**Atrip – ATR-interacting protein, Mus musculus [Q8BMG1]**

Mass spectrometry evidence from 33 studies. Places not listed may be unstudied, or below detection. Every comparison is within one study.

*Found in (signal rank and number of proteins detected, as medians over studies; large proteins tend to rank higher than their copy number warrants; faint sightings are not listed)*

cortical GFP-negative cells — no. 170 of 3200 (1 study)
mini-oocytes — no. 2000 of 6000 (1 study)
mammary tumor cells — no. 1700 of 2700 (1 study)
B cells — no. 2800 of 7500 (1 study)
round spermatids — no. 2800 of 7000 (1 study)
NIH-3T3 cells — no. 2800 of 6800 (1 study)
testis — no. 3900 of 9500 (2 studies, 2400 to 5500)
ML-1 cells — no. 3400 of 7000 (1 study)
embryonic stem cells — no. 3600 of 7200 (5 studies, 870 to 4600)
spermatocytes — no. 3700 of 7000 (1 study)
spleen — no. 4000 of 8300 (2 studies, 2500 to 5500)
colon — no. 4300 of 8800 (1 study)
Th2 cells — no. 3900 of 7200 (1 study)
E0771 cells — no. 3900 of 6000 (1 study)
spermatogonia — no. 4400 of 7300 (1 study)
spinal cord — no. 4700 of 6900 (1 study)
blood progenitor cells — no. 5600 of 8300 (1 study)

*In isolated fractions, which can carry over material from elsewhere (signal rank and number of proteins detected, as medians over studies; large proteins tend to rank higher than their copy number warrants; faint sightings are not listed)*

embryonic stem cells, chromatin — no. 1900 of 7900 (1 study)
bone marrow, membranes — no. 2000 of 8900 (1 study)

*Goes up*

LPS and IL-4 (24 h) vs naive [CD19+ B cells sorted from lymph nodes of adult C57BL/6 mice]: 2.2× (n=3)
anti-CD40 + IL-4 (40 h) vs naive [B cells purified from lymph nodes of adult C57BL/6 mice]: 4.1× (n=3)
anti-IgM + anti-CD40 (40 h) vs naive [B cells purified from lymph nodes of adult C57BL/6 mice]: 2.7× (n=3)
anti-IgM + anti-CD40 + IL-4 (40 h) vs naive [B cells purified from lymph nodes of adult C57BL/6 mice]: 3.6× (n=3)
anti-IgM + IL-4 (40 h) vs naive [B cells purified from lymph nodes of adult C57BL/6 mice]: 4.2× (n=3)
4 weeks vs 1 week of age [brain of C57BL/6J mice]: 2.7× (n=9)
CD3/CD28 stimulation for 48 h vs not stimulated, Foxk1 knockout [CD8+ T cells from wild-type mice]: 2.7× (n=4)
4 weeks vs 1 week of age [kidney of C57BL/6J mice]: 3.9× (n=10)
CDAHFD vs regular chow [liver of mice]: quantified only in CDAHFD (n=6)
4 weeks vs 1 week of age [liver of C57BL/6J mice]: 1.7× (n=10)
zygotene vs leptotene spermatocytes [sorted male germ cells from mouse testis]: 1.9× (n=3)

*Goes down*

Compound 27 Elovl1 inhibitor (5 days) vs vehicle [cytoplasmic fraction of bone marrow cells from INR leukemic mice co-cultured with bone marrow endothelial cells]: 1.9× (n=3)
CYLD-deficient vs wild-type, day 3 of reprogramming [mouse embryonic fibroblasts and early iPSC colonies during reprogramming with Yamanaka factors]: quantified only in WT day 3 (n=3)
Pam3CSK4 priming then transfected Kdo2-lipid A vs untreated [immortalized bone-marrow-derived macrophages from mice]: quantified only in Untreated (n=3)
postnatal day 5 vs day 2 [oocytes isolated from mouse ovaries]: 2.6× (n=6)

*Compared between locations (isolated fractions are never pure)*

GFP-positive interneurons vs GFP-negative cells, both from sham mice [Mus musculus]: 1.8× higher (n=6)

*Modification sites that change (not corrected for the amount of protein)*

S14 phosphorylation (Q8BMG1): EPO vs untreated, wild-type JAK2 [mouse Ba/F3 pro-B cells expressing JAK2]: 2× higher (n=4)
S14 phosphorylation (Q8BMG1): ruxolitinib and EPO vs EPO alone, wild-type JAK2 [mouse Ba/F3 pro-B cells expressing JAK2]: 3.5× lower (n=4)
S224 phosphorylation (Q8BMG1): ruxolitinib and EPO vs EPO alone, wild-type JAK2 [mouse Ba/F3 pro-B cells expressing JAK2]: 1.7× lower (n=4)
S224 phosphorylation (Q8BMG1): Ybx1 shRNA knockdown vs non-targeting shRNA [mouse Ba/F3 pro-B cells expressing JAK2 V617F]: 1.7× lower (n=4)
S224 phosphorylation (Q8BMG1): quizartinib (24 h) vs untreated [mouse Ba/F3 cells expressing FLT3-ITD with the insertion in the juxtamembrane domain]: 2.8× lower (n=4)
S224 phosphorylation (Q8BMG1): p38a deletion (4-hydroxytamoxifen) vs ethanol vehicle [mouse mammary tumour cells with a conditional p38a (Mapk14) allele, SILAC-labelled cultures, phosphopeptide-enriched]: 1.5× lower (n=7)
S97 phosphorylation (Q8BMG1): EPO vs untreated, wild-type JAK2 [mouse Ba/F3 pro-B cells expressing JAK2]: 2.6× higher (n=4)
S97 phosphorylation (Q8BMG1): ruxolitinib and EPO vs EPO alone, wild-type JAK2 [mouse Ba/F3 pro-B cells expressing JAK2]: 2.2× lower (n=4)
S97 phosphorylation (Q8BMG1): 450 mOsm/l medium vs 350 mOsm/l control, both at 37 °C [quiescent primary lung fibroblasts from mice, grown to confluence in culture]: 2.1× lower (n=2)
S97 phosphorylation (Q8BMG1): 32 °C vs 37 °C, both in 350 mOsm/l medium [quiescent primary lung fibroblasts from mice, grown to confluence in culture]: 2.1× higher (n=2)
S97 phosphorylation (Q8BMG1): day 3 vs day 1 after plating, Erk1 R84H [mouse NIH3T3 cell clones stably expressing human Erk1]: 2.7× lower (n=3)